FUNDC2 FUN14 domain-containing protein 2 in Felis catus [A0ABI7VTB5]

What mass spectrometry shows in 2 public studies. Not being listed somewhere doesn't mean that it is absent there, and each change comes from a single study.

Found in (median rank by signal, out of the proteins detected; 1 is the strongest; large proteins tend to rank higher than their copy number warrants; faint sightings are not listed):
skeletal muscle | rank 360 of 2100 (1 study)
renal cortex | rank 1100 of 2600 (1 study)
renal medulla | rank 1500 of 2400 (1 study)